# Protein content of human HepG2 liver cancer cells carrying METTL14 variants (1 to 202 of 4848)

HepG2 is a human liver cancer cell line widely used as a model of hepatocytes. METTL14 partners with METTL3 to form the main enzyme that places N6-methyladenosine (m6A) marks on messenger RNA. The cells carried different METTL14 variants, including the cancer-associated R298P mutant, which shifts the complex toward noncanonical methylation sites. Whole-cell lysates from all conditions are pooled here to describe the overall proteome.

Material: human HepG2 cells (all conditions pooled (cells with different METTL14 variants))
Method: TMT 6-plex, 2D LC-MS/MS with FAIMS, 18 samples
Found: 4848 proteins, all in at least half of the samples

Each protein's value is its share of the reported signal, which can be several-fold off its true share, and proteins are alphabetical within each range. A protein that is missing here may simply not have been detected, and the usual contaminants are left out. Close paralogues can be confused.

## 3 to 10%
ACTB

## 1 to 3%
AKR1C1
ENO1
HSP90AB1
HSP90B1
HSPA5
HSPA8
HSPD1
HSPE1
IDH1
NCL
P4HB
PPIA
PRDX1
TUBA1C

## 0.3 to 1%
ACTN4
AHCY
ALB
ALDH1A1
ALDOA
ANXA4
ANXA5
CALM3/CALM2/CALM1
CALR
CES1
CFL1
CLTC
DHRS2
EEF1A1/EEF1A1P5
EEF2
FASN
FLNA
FLNB
GAPDH
GLUD1/GLUD2
HSP90AA1
HSPA1B/HSPA1A
KRT8
LDHA
LRPPRC
NME1
NQO1
PDIA3
PDIA4
PEBP1
PGK1
PKM
PRDX6
TPI1
TUBB4B
UGDH
VCP
YWHAE

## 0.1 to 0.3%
AARS1
ACLY
ACTA1
ACTN1
ADH5
AHNAK
ALDH1B1
ALDH2
ALDH7A1
ANXA6
ARHGDIA
ATIC
ATP1A1
ATP5F1A
ATP5F1B
CALU
CANX
CAP1
CAT
CCT2
CCT3
CCT4
CCT5
CCT6A
CCT7
CCT8
CLIC1
COPA
CS
CSE1L
CTSD
DBI
DYNC1H1
EIF4A1
EPHX1
FABP1
FSCN1
G6PD
GANAB
GDI2
GOT2
GPI
HADHA
HNRNPA1/HNRNPA1L2
HNRNPA2B1
HNRNPK
HNRNPU
HSPA4
HSPA9
HYOU1
KPNB1
KRT18
KRT19
LAP3
MDH1
MDH2
MIF
MTTP
NASP
NME2
NPM1
PABPC1/PABPC3
PAICS
PARK7
PCK2
PCNA
PDIA6
PDLIM1
PFN1
PGAM1
PGD
PHGDH
POR
PPIB
PRDX2
PRDX3
PRKCSH
PSMA3
PSME1
PSME2
PTGES3
PYGB
RAB1A
RACK1
RAN
RPL4
RPS3
RPS3A
RPS6KA3
RPS8
RPS9
SET/SETSIP
SOD2
SPTAN1
SPTBN1
SSB
STIP1
SULT1A4/SULT1A3
TALDO1
TCP1
TF
TKFC
TKT
TPM4
TUBA1B
TUBB
TUFM
TXN
TXNDC5
UBA1
UGGT1
VIL1
WDR1
XRCC5
XRCC6
YWHAZ

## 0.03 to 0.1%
ACADSB
ACSL4
AKR1B10
AKR1D1
ALDH18A1
ARF1/ARF3
C3
CTNNB1
EEF1B2
EEF1G
EIF3A
ESD
GFPT1
HADHB
HNRNPD
HSPH1
IGF2BP1
NPEPPS
OLA1
PGM1
PPA1
PRDX5
PSAP
PSAT1
PSMA6
RARS1
RPS13
RPS19
SLC3A2
SNRNP200
SOD1
SULT2A1
TLN1

Cytoskeletal actin and tubulin, ER and mitochondrial chaperones, and glycolytic enzymes such as enolase, pyruvate kinase and GAPDH rank near the top, as expected for a cultured cell lysate. Liver-type enzymes, including carboxylesterase 1, aldehyde dehydrogenase 1A1 and aldo-keto reductase 1C1, also rank highly and fit the hepatic origin of the line.